**erap1b Aminopeptidase in Danio rerio [A0A8M1PE71]**

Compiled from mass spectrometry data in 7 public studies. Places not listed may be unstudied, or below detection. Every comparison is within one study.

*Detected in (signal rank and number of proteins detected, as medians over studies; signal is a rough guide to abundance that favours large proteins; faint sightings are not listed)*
- PAC2 cells	no. 970 of 6400 (1 study)
- gastrointestinal tract	no. 970 of 1700 (1 study)
- larval trunk	no. 2400 of 6800 (1 study)
- sperm	no. 2100 of 4700 (1 study)
- atrium	no. 2200 of 5300 (1 study)
- ventricle	no. 2300 of 5000 (1 study)
- embryo	no. 3100 of 7700 (1 study)
- liver	no. 3000 of 5200 (1 study)